Title: Wdr83os – PAT complex subunit Asterix in Mus musculus

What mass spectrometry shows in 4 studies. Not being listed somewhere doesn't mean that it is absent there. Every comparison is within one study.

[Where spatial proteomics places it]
- endoplasmic reticulum and golgi apparatus: E14TG2a cells

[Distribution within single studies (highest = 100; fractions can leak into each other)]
- fractions of neural stem cells: nucleus 100, whole 44

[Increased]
- mouse NIH-3T3 fibroblasts | valinomycin with oleic acid vs valinomycin alone | 4.1× (n=3)

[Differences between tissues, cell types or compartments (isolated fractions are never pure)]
- mouse neural stem cells | nucleus vs whole cell input | 2.1× higher (n=4)

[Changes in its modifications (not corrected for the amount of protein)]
- T3 phosphorylation (Q6ZWX0): ULK1/ULK2 double knockout mouse embryonic fibroblasts | HBSS starvation (1 h) vs fed DMEM, in ULK1-re-expressing cells | 1.6× higher (n=5)
- T3 phosphorylation (Q6ZWX0): ULK1/ULK2 double knockout mouse embryonic fibroblasts | human ULK1 re-expression vs vector control, both starved in HBSS | 4.5× higher (n=5)